Mus musculus Cap-specific mRNA (nucleoside-2'-O-)-methyltransferase 1 (Cmtr1) (entries 1 to 160 of 320)

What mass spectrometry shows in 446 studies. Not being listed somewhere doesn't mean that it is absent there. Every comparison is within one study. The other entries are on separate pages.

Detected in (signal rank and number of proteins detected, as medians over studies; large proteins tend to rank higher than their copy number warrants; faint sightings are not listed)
blood myeloid cells — #330 of 6000 (1 study)
B16 cells — #610 of 5600 (1 study)
B cells — #650 of 6000 (3 studies, 450 to 1800)
LLC cells — #690 of 5500 (1 study)
dendritic cells — #240 of 560 (1 study)
Hepa 1-6 cells — #930 of 7800 (1 study)
spleen B cells — #840 of 5900 (2 studies, 800 to 880)
naive CD4+ T cells — #710 of 3800 (3 studies, 480 to 1900)
immortalized macrophages — #890 of 4900 (1 study)
activated splenocytes — #910 of 5000 (1 study)
glomeruli — #1400 of 9700 (1 study)
spermatogonia — #1100 of 5900 (2 studies, 740 to 1400)
activated CD4+ T cells — #960 of 4600 (2 studies, 870 to 1100)
lymph node T cells — #1200 of 7000 (1 study)
activated B cells — #1300 of 7800 (2 studies, 1100 to 1500)
MH22a cells — #1200 of 6300 (1 study)
embryo head — #1300 of 7400 (1 study)
bone marrow neutrophils — #990 of 4000 (3 studies, 930 to 2600)
spermatocytes — #1300 of 7000 (1 study)
MIN6 cells — #1500 of 8300 (1 study)
forebrain excitatory neurons — #1200 of 4700 (1 study)
naive CD8+ T cells — #1200 of 4700 (2 studies, 1000 to 1400)
peritoneal mast cells — #1200 of 4700 (1 study)
marginal zone B cells — #1200 of 4900 (1 study)
splenic marginal zone B cells — #1200 of 4900 (1 study)
bEnd.3 cells — #1300 of 5300 (2 studies, 230 to 2400)
lung fibroblasts — #1500 of 7100 (1 study)
Th17 cells — #1200 of 4600 (2 studies, 680 to 1800)
CD4+ T cells — #1500 of 6600 (8 studies, middle half 1300 to 2100)
forebrain — #1600 of 7600 (1 study)
lung neutrophils — #1200 of 4000 (2 studies, 1100 to 1300)
NSC-34 cells — #1500 of 6300 (1 study)
N9 microglia — #1600 of 6300 (1 study)
T cells — #1600 of 6100 (3 studies, 1100 to 2100)
skin fibroblasts — #1500 of 5400 (1 study)
B16-F10 cells — #1700 of 7400 (1 study)
fetal liver HSPCs — #1200 of 3800 (1 study)
ML-1 cells — #1700 of 7000 (1 study)
cytotoxic T cells — #1700 of 6600 (5 studies, 1400 to 2100)
E0771 cells — #1600 of 6000 (1 study)
Th2 cells — #1800 of 7200 (2 studies, 1500 to 2100)
liver endothelial cells — #1300 of 4100 (1 study)
peritoneal exudate cells — #1500 of 4700 (1 study)
neural retina — #1700 of 6200 (2 studies)
round spermatids — #1800 of 7000 (1 study)
liver sinusoidal endothelial cells — #1800 of 6500 (1 study)
preosteoclasts — #1600 of 5600 (1 study)
microglia — #1700 of 6000 (9 studies, middle half 1600 to 3000)
neocortex — #1600 of 5100 (1 study)
MutuDC cells — #1800 of 6400 (1 study)
natural killer cells — #1500 of 4600 (2 studies, 1300 to 1700)
CD8+ T cells — #1800 of 6600 (13 studies, middle half 1400 to 2300)
spinal cord macrophages — #2100 of 8400 (1 study)
induced regulatory T cells — #1400 of 3800 (1 study)
anterior presomitic mesoderm — #2000 of 7500 (1 study)
LM3 cells — #1800 of 5800 (1 study)
spleen T cells — #1400 of 3300 (1 study)
spinal cord neural stem cells — #1800 of 5400 (1 study)
glomerular endothelial cells — #1500 of 4000 (1 study)
inhibitory forebrain neurons — #1500 of 3800 (1 study)
retina — #1600 of 4500 (10 studies, middle half 1400 to 2200)
blastocyst — #1800 of 5100 (2 studies, 1500 to 2000)
MII oocytes — #1800 of 5200 (2 studies)
somites — #2200 of 7500 (1 study)
posterior presomitic mesoderm — #2200 of 7400 (1 study)
muscle stem cells — #1900 of 5900 (2 studies, 1300 to 2500)
mIMCD-3 cells — #1800 of 5100 (2 studies, 1300 to 2200)
gastruloids — #1800 of 5000 (1 study)
ileum — #2000 of 6100 (1 study)
full-grown oocytes — #1600 of 4200 (1 study)
Ba/F3 cells — #1900 of 5300 (2 studies, 1800 to 1900)
Neuro-2a cells — #2200 of 7200 (2 studies, 1700 to 2700)
spleen — #2200 of 7500 (9 studies, middle half 1500 to 2300)
podocytes — #1900 of 5500 (2 studies, 1700 to 2100)
lung tumor — #1900 of 5000 (2 studies, 1700 to 2000)
late 1-cell embryo — #1900 of 5200 (2 studies, 1800 to 2000)
bone marrow inflammatory monocytes — #2200 of 6700 (1 study)
fibroblasts — #2100 of 6400 (2 studies, 2000 to 2200)
kidney glomerulus — #2500 of 8800 (1 study)
mesangial cells — #1600 of 3500 (1 study)
dentate gyrus granule cell layer — #1600 of 3700 (1 study)
preMegE bone marrow progenitors — #1700 of 4200 (1 study)
cortical astrocytes — #2100 of 6500 (1 study)
mast cells — #2200 of 6600 (1 study)
mini-oocytes — #2100 of 6000 (1 study)
late 2-cell embryo — #2000 of 5200 (2 studies, 1900 to 2100)
pericytes — #2000 of 5000 (1 study)
bone marrow — #2500 of 7600 (2 studies, 2300 to 2800)
dorsal root ganglion macrophages — #1300 of 1900 (1 study)
nucleus pulposus — #1900 of 4300 (1 study)
testis — #2500 of 7200 (5 studies, 1300 to 3300)
kidney medullary cells — #1900 of 4200 (1 study)
cerebral cortex — #2400 of 6600 (9 studies, middle half 1600 to 3200)
synovial fluid cells — #1700 of 3100 (1 study)
colon epithelial cells — #2500 of 6800 (3 studies, 2200 to 3000)
cardiac outflow tract — #2400 of 6200 (1 study)
NIH-3T3 cells — #2200 of 5300 (6 studies, 1100 to 2700)
heart left ventricle — #2200 of 5100 (2 studies, 1900 to 2400)
intestinal organoids — #2100 of 4600 (1 study)
thalamus — #2900 of 8800 (1 study)
blood progenitor cells — #2800 of 8300 (1 study)
blood basophils — #1900 of 3700 (1 study)
jejunum — #2700 of 7600 (2 studies, 2500 to 2800)
bone marrow-derived macrophages — #2400 of 6200 (7 studies, 1200 to 3400)
distal colon — #2400 of 6000 (1 study)
preCFU-E bone marrow progenitors — #2100 of 4400 (1 study)
forearm bone — #2500 of 6400 (1 study)
lung — #2500 of 6300 (13 studies, middle half 2000 to 2600)
immortalized bone marrow-derived macrophages — #2100 of 4400 (5 studies, 1600 to 3600)
thymus — #2800 of 7800 (3 studies, 1800 to 3300)
embryonic fibroblasts — #2500 of 6400 (18 studies, middle half 1800 to 3200)
tenocytes — #2500 of 6200 (1 study)
cardiac endothelial cells — #1500 of 2100 (1 study)
bone marrow pro/pre-B cells — #2100 of 4200 (1 study)
femur — #2500 of 6200 (1 study)
cultured microglia — #2700 of 7000 (1 study)
primary neurons — #3100 of 9200 (1 study)
proximal colon — #2500 of 5900 (1 study)
cortical neurons — #2600 of 6000 (5 studies, 1900 to 3700)
midbrain — #2400 of 5100 (1 study)
pelvis — #2600 of 6100 (1 study)
bone marrow monocytes — #2100 of 4100 (1 study)
cortex — #2700 of 6700 (1 study)
embryo — #2500 of 5400 (2 studies, 2000 to 2900)
Paneth cells — #2300 of 4600 (1 study)
pluripotent stem cells — #2800 of 7000 (1 study)
Paneth cells (Mus musculus with Salmonella enterica) — #2300 of 4600 (1 study)
heart — #2300 of 4800 (7 studies, 1600 to 3400)
RAW264.7 cells — #2500 of 5500 (2 studies)
ovary — #2800 of 6900 (2 studies, 2600 to 3100)
AML cells — #2600 of 5600 (1 study)
thoracic aorta — #3000 of 7900 (1 study)
brain — #2700 of 6000 (24 studies, middle half 2200 to 3200)
IMG microglial cells — #3000 of 7700 (2 studies, 2300 to 3800)
oocytes — #2100 of 3900 (3 studies, 1900 to 2600)
pancreatic islets — #2700 of 5900 (5 studies, 1400 to 4000)
cancer-associated fibroblasts — #2600 of 5500 (1 study)
primary myoblasts — #2700 of 6000 (1 study)
T-cell blasts — #2300 of 4100 (1 study)
subcutaneous adipose tissue — #3300 of 8700 (1 study)
calvaria — #2400 of 4600 (1 study)
adipose tissue — #2900 of 6500 (1 study)
intestinal epithelial cells — #3000 of 7300 (1 study)
AML12 cells — #2700 of 5800 (2 studies, 2500 to 2900)
prefrontal cortex — #2900 of 6300 (2 studies, 2000 to 3800)
retinal progenitor cells — #2500 of 4700 (1 study)
head — #2800 of 5800 (1 study)
colon — #3100 of 7500 (5 studies, 2400 to 4000)
lineage-negative bone marrow cells — #2300 of 4000 (1 study)
BV-2 cells — #2900 of 6200 (3 studies, 2700 to 2900)
visceral adipose tissue — #3500 of 8700 (1 study)
glomerulus — #2900 of 6100 (3 studies, 2000 to 3400)
hepatocytes — #3300 of 7700 (2 studies, 1500 to 5000)
cortical thymic epithelial cells — #2000 of 2900 (1 study)
J774A.1 cells — #2900 of 5900 (1 study)
γδT17 cells — #3000 of 6100 (1 study)
BMA3.1A7 cells — #2800 of 5500 (1 study)
stomach — #3400 of 7700 (3 studies, 3100 to 3700)
hepatoma cells — #3600 of 8600 (1 study)
cerebellum — #3100 of 6300 (6 studies, 1100 to 3500)